Title: Sus scrofa TSC22D2 (TSC22 domain family, member 2)

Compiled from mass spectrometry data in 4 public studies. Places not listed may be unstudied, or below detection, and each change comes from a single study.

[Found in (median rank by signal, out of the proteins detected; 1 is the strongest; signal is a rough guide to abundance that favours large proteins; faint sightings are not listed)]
- endometrium: rank 2300 of 5100 (1 study)
- pancreatic ductal organoids: rank 3300 of 8300 (1 study)
- caudate nucleus: rank 2800 of 5100 (1 study)
- left ventricle: rank 2800 of 5000 (1 study)
- right ventricle: rank 2900 of 5000 (1 study)
- right atrium: rank 3100 of 5200 (1 study)
- left atrium: rank 3500 of 5200 (1 study)